== Chitin-inducible gibberellin-responsive protein 2 (CIGR2) in Oryza sativa ==

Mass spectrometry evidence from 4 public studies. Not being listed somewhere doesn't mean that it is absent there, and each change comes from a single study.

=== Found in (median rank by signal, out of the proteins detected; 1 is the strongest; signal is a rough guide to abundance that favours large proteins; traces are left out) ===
  leaf [no. 1600 of 4500 (4 studies, 890 to 4600)]
  leaf (Oryza sativa with Magnaporthe oryzae) [no. 1600 of 2300 (1 study)]
  seed [no. 3800 of 6000 (1 study)]